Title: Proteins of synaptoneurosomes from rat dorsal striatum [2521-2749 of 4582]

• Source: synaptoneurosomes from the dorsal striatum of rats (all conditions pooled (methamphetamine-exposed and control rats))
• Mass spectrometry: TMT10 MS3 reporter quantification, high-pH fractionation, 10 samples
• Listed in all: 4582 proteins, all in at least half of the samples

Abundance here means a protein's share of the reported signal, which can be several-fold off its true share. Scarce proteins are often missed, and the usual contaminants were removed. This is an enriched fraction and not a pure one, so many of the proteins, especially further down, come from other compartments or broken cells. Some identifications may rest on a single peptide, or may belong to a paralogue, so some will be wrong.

Leukotriene A-4 hydrolase (Lta4h) [P30349]: 89 ppm; Prefoldin subunit 1 (Pfdn1) [D3ZX38]: 89 ppm; Peptidylglycine alpha-amidating monooxygenase (Pam) [P14925]: 89 ppm; Cdk5 and Abl enzyme substrate 1 (Cables1) [A0A8I6AIM6]: 89 ppm; Actin binding LIM protein family, member 3 (Ablim3) [A0A0G2K875]: 89 ppm; Ras-specific guanine nucleotide-releasing factor 1 (Rasgrf1) [P28818]: 88 ppm; Serine/threonine-protein phosphatase 2A 56 kDa regulatory subunit (Ppp2r5a) [D3ZDI7]: 88 ppm; Voltage-dependent calcium channel gamma-4 subunit (Cacng4) [Q8VHW9]: 88 ppm; Calponin-3 (Cnn3) [P37397]: 88 ppm; A-type voltage-gated potassium channel KCND2 (Kcnd2) [Q63881]: 88 ppm.
Protein YIF1B (Yif1b) [Q6PEC3]: 88 ppm; Proton myo-inositol cotransporter (Slc2a13) [Q921A2]: 88 ppm; Netrin G2 (Ntng2) [A0A0G2K5J5]: 88 ppm; Cytoplasmic polyadenylation element binding protein 4 (Cpeb4) [A0A0G2K3Y6]: 88 ppm; GPI inositol-deacylase (Pgap1) [Q765A7]: 88 ppm; CYFIP related Rac1 interactor B (Cyrib) [A0A0G2JXI6]: 88 ppm; ATP-dependent RNA helicase DDX1 (Ddx1) [Q641Y8]: 88 ppm; Protein TANC2 (Tanc2) [F1LTE0]: 88 ppm; Sodium/hydrogen exchanger 1 (Slc9a1) [P26431]: 88 ppm; Solute carrier family 25 member 36 (Slc25a36) [D4ACN9]: 88 ppm.
E3 ubiquitin-protein ligase MIB2 (Mib2) [Q68LP1]: 87 ppm; Syntaxin-8 (Stx8) [Q9Z2Q7]: 87 ppm; Heterogeneous nuclear ribonucleoprotein L (Hnrnpl) [F1LQ48]: 87 ppm; Endosomal/lysosomal proton channel TMEM175 (Tmem175) [Q6AY05]: 87 ppm; DnaJ homolog subfamily C member 16 (Dnajc16) [Q5FVM7]: 87 ppm; Leucine-rich repeat flightless-interacting protein 2 (Lrrfip2) [Q4V7E8]: 87 ppm; NIPA magnesium transporter 1 (Nipa1) [F1M5J3]: 87 ppm; Large ribosomal subunit protein eL18 (Rpl18) [P12001]: 87 ppm; Adenylate cyclase type 3 (Adcy3) [P21932]: 87 ppm; Vacuolar protein sorting-associated protein 51 homolog (Vps51) [F1M4I4]: 87 ppm.
Leucine-rich repeat-containing protein 4B (Lrrc4b) [P0CC10]: 87 ppm; Ganglioside-induced differentiation-associated-protein 2 (Gdap2) [Q66H63]: 87 ppm; GTP-binding protein REM 2 (Rem2) [Q9WTY2]: 87 ppm; Protein transport protein Sec31A (Sec31a) [Q9Z2Q1]: 87 ppm; Glyoxylate and hydroxypyruvate reductase (Grhpr) [A0A8J8XIM5]: 87 ppm; Leucine rich repeat and sterile alpha motif containing 1 (Lrsam1) [A0A8I6AEY5]: 87 ppm; ATP-dependent clpX-like chaperone, mitochondrial (Clpx) [Q5U2U0]: 87 ppm; PRELI domain containing 3A (Prelid3a) [D3ZAN9]: 87 ppm; Chaperone Ric-8A (Ric8a) [Q80ZG1]: 87 ppm; H(+)/Cl(-) exchange transporter 3 (Clcn3) [P51792]: 87 ppm.
GPI alpha-1,4-mannosyltransferase I, catalytic subunit (Pigm) [Q9EQY6]: 87 ppm; Lys-63-specific deubiquitinase BRCC36 (Brcc3) [B2RYM5]: 87 ppm; Xaa-Pro aminopeptidase 3 (Xpnpep3) [B5DEQ3]: 86 ppm; NPC intracellular cholesterol transporter 1 (Npc1) [G3V7K5]: 86 ppm; Large proline-rich protein BAG6 (Bag6) [Q6MG49]: 86 ppm; HIG1 hypoxia inducible domain family, member 2A (Higd2a) [B2GV65]: 86 ppm; Small ribosomal subunit protein eS8 (Rps8) [P62243]: 86 ppm; Heterogeneous nuclear ribonucleoprotein H3 (Hnrnph3) [D4ABK7]: 86 ppm; Ataxin-10 (Atxn10) [Q9ER24]: 86 ppm; Disco-interacting protein 2 homolog C (Dip2c) [D3ZZB0]: 86 ppm.
Protein Shroom2 (Shroom2) [Q7TP36]: 86 ppm; Arginine-hydroxylase NDUFAF5, mitochondrial (Ndufaf5) [B2GV71]: 86 ppm; Actin related protein 10 (Actr10) [A0A8I6GBD2]: 86 ppm; Transportin 1 (Tnpo1) [F1LQP9]: 86 ppm; Nipsnap homolog 3B (Nipsnap3a) [A0A8I6A0B7]: 86 ppm; Carbonic anhydrase-related protein (Ca8) [Q5PPN4]: 86 ppm; PDZ domain containing 8 (Pdzd8) [D3ZXY2]: 86 ppm; Trafficking protein particle complex subunit 12 (Trappc12) [D3ZE49]: 86 ppm; E3 ubiquitin-protein ligase CBL (Cbl) [A0A8I6G3R2]: 86 ppm; Cytoplasmic linker associated protein 1 (Clasp1) [F1LNQ9]: 86 ppm.
ETHE1, persulfide dioxygenase (Ethe1) [A6J903]: 85 ppm; LysM and putative peptidoglycan-binding domain-containing protein 1 (Lysmd1) [Q5HZA4]: 85 ppm; Guanylate cyclase soluble subunit alpha-1 (Gucy1a1) [P19686]: 85 ppm; Neuronal migration protein doublecortin (Dcx) [Q9ESI7]: 85 ppm; Serine/threonine-protein kinase OSR1 (Oxsr1) [A0A8I5ZNK2]: 85 ppm; Protein phosphatase 1 regulatory subunit (Ppp1r12b) [A0A8I6A6B6]: 85 ppm; D-aminoacyl-tRNA deacylase (Dtd1) [B0K014]: 85 ppm; [Pyruvate dehydrogenase [acetyl-transferring]]-phosphatase 1, mitochondrial (Pdp1) [O88483]: 85 ppm; Nuclear protein localization protein 4 homolog (Nploc4) [Q9ES54]: 85 ppm; Breast cancer anti-estrogen resistance protein 1 (Bcar1) [Q63767]: 85 ppm.
TIAM Rac1 associated GEF 2 (Tiam2) [D3ZMS5]: 85 ppm; Proteasome subunit beta type-3 (Psmb3) [P40112]: 85 ppm; Amyloid-beta A4 precursor protein-binding family A member 1 (Apba1) [O35430]: 85 ppm; Shiftless antiviral inhibitor of ribosomal frameshifting protein homolog (Shfl) [Q5RJN4]: 85 ppm; Protocadherin gamma subfamily A, 1 (Pcdhga5) [I6LBX3]: 85 ppm; DnaJ homolog subfamily B member 6 (Dnajb6) [Q6AYU3]: 85 ppm; G1 to S phase transition 1 (Gspt1) [Q6AYD5]: 84 ppm; ADP-ribosylation factor-like protein 1 (Arl1) [P61212]: 84 ppm; Immunoglobulin-binding protein 1 (Igbp1) [O08836]: 84 ppm; Cysteine and histidine-rich domain-containing protein 1 (Chordc1) [D4A4T9]: 84 ppm.
Eukaryotic translation initiation factor 2 subunit beta (Eif2s2) [A0A8I6G5P0]: 84 ppm; Large ribosomal subunit protein mL64 (Gadd45gip1) [Q5XJW2]: 84 ppm; Diacylglycerol kinase (Dgke) [A0A096UWG9]: 84 ppm; Calcium dependent secretion activator 2 (Cadps2) [A0A8I6ASE4]: 84 ppm; Gamma-aminobutyric acid receptor subunit beta-3 (Gabrb3) [P63079]: 84 ppm; Inositol-tetrakisphosphate 1-kinase (Itpk1) [A0A0G2K7L4]: 84 ppm; BolA family member 1 (Bola1) [Q06C60]: 83 ppm; Prosaposin receptor GPR37 (Gpr37) [Q9QYC6]: 83 ppm; Glypican 6 (Gpc6) [A0A096MJY1]: 83 ppm; Guided entry of tail-anchored proteins factor 1 (Get1) [Q6P6S5]: 83 ppm.
High mobility group protein HMG-I/HMG-Y (Hmga1) [Q8K585]: 83 ppm; Biogenesis of lysosome-related organelles complex-1 subunit 2 (Bloc1s2) [Q32WR5]: 83 ppm; Ceramide synthase 1 (Cers1) [F7F646]: 83 ppm; CTP synthase (Ctps1) [F7F0L0]: 83 ppm; Target of rapamycin complex subunit LST8 (Mlst8) [Q9Z2K5]: 83 ppm; Calcium-transporting ATPase type 2C member 1 (Atp2c1) [Q64566]: 83 ppm; Cysteine sulfinic acid decarboxylase (Csad) [Q64611]: 83 ppm; RING-type E3 ubiquitin transferase (Rmnd5a) [D3ZWU9]: 83 ppm; Phospholipase D2 (Pld2) [P70498]: 83 ppm; Cytosolic purine 5'-nucleotidase (Nt5c2) [D3ZMY7]: 83 ppm.
Transferrin receptor protein 1 (Tfrc) [Q99376]: 83 ppm; Endoplasmic reticulum resident protein 29 (Erp29) [P52555]: 83 ppm; Sodium/hydrogen exchanger 6 (Slc9a6) [D3ZJ86]: 82 ppm; General transcription factor IIF subunit 2 (Gtf2f2) [Q01750]: 82 ppm; Mitogen-activated protein kinase kinase 6 (Map2k6) [Q925D6]: 82 ppm; FERRY endosomal RAB5 effector complex subunit 3 (Ferry3) [D4A770]: 82 ppm; Teneurin transmembrane protein 1 (Tenm1) [A0A8I5Y571]: 82 ppm; G protein-coupled receptor, class C, group 5, member B (Gprc5b) [D4A3F5]: 82 ppm; Alpha-methylacyl-CoA racemase (Amacr) [P70473]: 82 ppm; CTP synthase 2 (Ctps2) [Q5U2N0]: 82 ppm.
Inactive phospholipase C-like protein 1 (Plcl1) [Q62688]: 82 ppm; Excitatory amino acid transporter 3 (Slc1a1) [P51907]: 82 ppm; GPI-anchor transamidase component PIGS (Pigs) [Q5XI31]: 82 ppm; Adhesion G-protein coupled receptor G1 (Adgrg1) [Q8K3V3]: 82 ppm; E3 ubiquitin-protein ligase TRIM9 (Trim9) [Q91ZY8]: 82 ppm; Adenylate cyclase type 2 (Adcy2) [P26769]: 82 ppm; ELAV-like protein (Elavl3) [A0A8I6ATM0]: 82 ppm; Neuropilin and tolloid-like protein 2 (Neto2) [C6K2K4]: 82 ppm; Interleukin-1 receptor accessory protein-like 1 (Il1rapl1) [P59824]: 82 ppm; Nucleobindin-2 (Nucb2) [Q9JI85]: 82 ppm.
85/88 kDa calcium-independent phospholipase A2 (Pla2g6) [P97570]: 82 ppm; Glycylpeptide N-tetradecanoyltransferase (Nmt2) [A0A8I5ZWZ4]: 82 ppm; 10-formyltetrahydrofolate dehydrogenase (Aldh1l2) [A0A8I5ZRH3]: 81 ppm; Serine/threonine-protein kinase WNK1 (Wnk1) [Q9JIH7]: 81 ppm; SLIT and NTRK-like family, member 1 (Slitrk1) [D3Z8D8]: 81 ppm; Adenine phosphoribosyltransferase (Aprt) [P36972]: 81 ppm; DnaJ heat shock protein family (Hsp40) member B12 (Dnajb12) [F7F4L4]: 81 ppm; Myocardin related transcription factor B (Mrtfb) [A0A8I6A7A3]: 81 ppm; Crk-like protein (Crkl) [Q5U2U2]: 81 ppm; Vesicle-associated membrane protein 4 (Vamp4) [A0A096MJ99]: 81 ppm.
Eukaryotic translation initiation factor 3 subunit L (Eif3l) [G3V7G9]: 81 ppm; E3 ubiquitin-protein ligase KCMF1 (Kcmf1) [B2RZ97]: 81 ppm; Mitochondrial translational initiation factor 2 (Mtif2) [Q68FQ5]: 81 ppm; Dedicator of cytokinesis 4 (Dock4) [A0A8I5ZNR8]: 81 ppm; ELKS/Rab6-interacting/CAST family member 1 (Erc1) [Q811U3]: 81 ppm; Leucine-rich repeat transmembrane protein FLRT2 (Flrt2) [D3ZTV3]: 81 ppm; Syntaxin 16 (Stx16) [A0A0G2K528]: 81 ppm; Trimethyllysine dioxygenase, mitochondrial (Tmlhe) [Q91ZW6]: 81 ppm; G-protein-signaling modulator 1 (Gpsm1) [Q9R080]: 81 ppm; Calcium uptake protein 2, mitochondrial (Micu2) [Q99P63]: 81 ppm.
Elongator complex protein 5 (Elp5) [Q6IUP3]: 81 ppm; Regulator of G-protein signaling 14 (Rgs14) [O08773]: 81 ppm; Receptor-type tyrosine-protein phosphatase-like N (Ptprn) [Q63259]: 81 ppm; Ankyrin repeat and FYVE domain containing 1 (Ankfy1) [D4A1J6]: 81 ppm; DnaJ heat shock protein family (Hsp40) member B4 (Dnajb4) [Q5XIP0]: 81 ppm; Solute carrier organic anion transporter family member 3A1 (Slco3a1) [Q99N02]: 81 ppm; Fatty-acid amide hydrolase 1 (Faah) [P97612]: 80 ppm; Switching B-cell complex subunit SWAP70 (Swap70) [D3ZRE7]: 80 ppm; Synaptotagmin-11 (Syt11) [O08835]: 80 ppm; Molybdenum cofactor synthesis 1 (Mocs1) [A0A8I6GKB1]: 80 ppm.
FAD-dependent oxidoreductase domain containing 1 (Foxred1) [D3ZEH2]: 80 ppm; Dpy-19 like C-mannosyltransferase 3 (Dpy19l3) [D4A9G5]: 80 ppm; N-acetyltaurine hydrolase (Pter) [Q63530]: 80 ppm; Protein transport protein SEC23 (Sec23a) [B5DFC3]: 80 ppm; Sulfotransferase 1 family member D1 (Sult1d1) [G3V9R3]: 80 ppm; ADP-ribosylation factor GTPase-activating protein 2 (Arfgap2) [Q3MID3]: 80 ppm; Leucine-rich repeat transmembrane neuronal protein 1 (Lrrtm1) [D4A6D8]: 80 ppm; Solute carrier family 25, member 44 (Slc25a44) [A0A0U1RRQ6]: 80 ppm; Large ribosomal subunit protein bL28m (Mrpl28) [D3ZJY1]: 80 ppm; ADP-ribosylation factor-like protein 2 (Arl2) [O08697]: 80 ppm.
MIA SH3 domain ER export factor 3 (Mia3) [A0A0G2JVM2]: 80 ppm; Tubulin tyrosine ligase like 12 (Ttll12) [D4A1Q9]: 80 ppm; Oxysterol-binding protein (Osbp2) [A0A8I5ZR95]: 80 ppm; Kinesin-like protein KIF1B (Kif1b) [O88658]: 80 ppm; Malonyl-CoA decarboxylase, mitochondrial (Mlycd) [Q920F5]: 80 ppm; Protein MIX23 (Mix23) [D4A305]: 80 ppm; Glucosamine-6-phosphate isomerase (Gnpda1) [A0A8I6AB87]: 79 ppm; Ankyrin 1 (Ank1) [A0A8I5ZJ94]: 79 ppm; Junctional adhesion molecule C (Jam3) [Q68FQ2]: 79 ppm; Sorting nexin (Snx18) [D3ZZ38]: 79 ppm.
ATP-binding cassette sub-family A member 2 (Abca2) [Q9ESR9]: 79 ppm; Lysine--tRNA ligase (Kars1) [Q5XIM7]: 79 ppm; Actin-related protein 2/3 complex subunit 5 (Arpc5) [Q4KLF8]: 79 ppm; Fumarylacetoacetase (Fah) [P25093]: 79 ppm; Solute carrier family 43 member 2 (Slc43a2) [D3ZDC2]: 79 ppm; Ras homolog family member F, filopodia associated (Rhof) [D3ZRB3]: 79 ppm; Autophagy-related protein 9A (Atg9a) [Q5FWU3]: 79 ppm; Defective in cullin neddylation 1 domain containing 2 (Dcun1d2) [D4AD48]: 79 ppm; Glutamate receptor ionotropic, NMDA 2A (Grin2a) [Q00959]: 79 ppm; Capping protein regulator and myosin 1 linker 2 (Carmil2) [D3ZC15]: 79 ppm.
Bone morphogenetic protein receptor type-1A (Bmpr1a) [Q78EA7]: 79 ppm; Acyl-CoA-binding domain-containing protein 5 (Acbd5) [A0FKI7]: 79 ppm; Striatin-3 (Strn3) [P58405]: 79 ppm; Uncharacterized protein KIAA0930 homolog (Q4G008): 79 ppm; Atlastin-3 (Atl3) [Q0ZHH6]: 79 ppm; Myeloid-associated differentiation marker (Myadm) [Q6VBQ5]: 79 ppm; ArfGAP with FG repeats 2 (Agfg2) [A0A0G2K7G2]: 79 ppm; Sprouty-related, EVH1 domain containing 1 (Spred1) [A0A8I6A4X6]: 79 ppm; Methionine aminopeptidase (Metap1d) [G3V670]: 79 ppm; Adenylate kinase 5 (Ak5) [M0R7U1]: 79 ppm.
Ephrin type-A receptor 7 (Epha7) [P54759]: 79 ppm; Membrane associated ring-CH-type finger 5 (Marchf5) [F7FGS9]: 78 ppm; 3',5'-cyclic-AMP phosphodiesterase 4B (Pde4b) [P14646]: 78 ppm; Ephrin type-A receptor 5 (Epha5) [P54757]: 78 ppm; Vascular endothelial growth factor receptor 2 (Kdr) [O08775]: 78 ppm; Synaptogyrin 3 (Syngr3) [D4ABK1]: 78 ppm; ADP-ribosylation factor like GTPase 10 (Arl10) [A0A8I6AS90]: 78 ppm; Small glutamine-rich tetratricopeptide repeat-containing protein alpha (Sgta) [O70593]: 78 ppm; Contactin associated protein family member 4 (Cntnap4) [F1M3J7]: 78 ppm; Serpin family B member 6A (Serpinb6a) [A0A8I6A6H8]: 78 ppm.
CDK5 regulatory subunit-associated protein 3 (Cdk5rap3) [Q9JLH7]: 78 ppm; Somatostatin (Sst) [P60042]: 78 ppm; Proteasome subunit alpha type (Psma8) [F1M6I7]: 78 ppm; Histone deacetylase (Hdac5) [A0A8I6G4R8]: 78 ppm; Protein C-mannosyl-transferase DPY19L1 (Dpy19l1) [D4AD75]: 78 ppm; Focadhesin (Focad) [F1LU27]: 78 ppm; Glutathione peroxidase 1 (Gpx1) [P04041]: 78 ppm; Ras GTPase-activating protein 1 (Rasa1) [P50904]: 78 ppm; Ectonucleotide pyrophosphatase/phosphodiesterase 4 (Enpp4) [D4A2W1]: 78 ppm; Signal transducer and activator of transcription (Stat1) [F1M9D6]: 78 ppm.
Small COPII coat GTPase SAR1B (Sar1b) [Q5HZY2]: 78 ppm; Glucose-fructose oxidoreductase domain containing 1 (Gfod1) [D3ZR63]: 77 ppm; Gamma-aminobutyric acid type B receptor subunit 1 (Gabbr1) [Q9Z0U4]: 77 ppm; Myeloid leukemia factor 2 (Mlf2) [A0A0G2K8Z8]: 77 ppm; Potassium channel tetramerization domain containing 17 (Kctd17) [A0A8I6AKZ1]: 77 ppm; Calpastatin (Cast) [P27321]: 77 ppm; Golgi associated, gamma adaptin ear containing, ARF binding protein 1 (Gga1) [A0A8I6GLY6]: 77 ppm; Ceramide transfer protein (Cert1) [D4ACN6]: 77 ppm; Adaptor protein, phosphotyrosine interacting with PH domain and leucine zipper 1 (Appl1) [D3ZWA8]: 77 ppm; Cytidine/uridine monophosphate kinase 2 (Cmpk2) [D3ZC63]: 77 ppm.
Ferredoxin 2 (Fdx2) [D4A8N2]: 77 ppm; LDL receptor related protein 1B (Lrp1b) [A0A8I6AQY2]: 77 ppm; BAG cochaperone 3 (Bag3) [A6IA08]: 77 ppm; Glypican 4 (Gpc4) [Q642B0]: 77 ppm; [F-actin]-monooxygenase MICAL2 (Mical2) [D4A1F2]: 77 ppm; Chronophin (Pdxp) [Q8VD52]: 77 ppm; Neurofibromin (Nf1) [P97526]: 77 ppm; Ribosome-releasing factor 2, mitochondrial (Gfm2) [Q5BJP6]: 77 ppm; 3',5'-cyclic-AMP phosphodiesterase 4D (Pde4d) [P14270]: 77 ppm.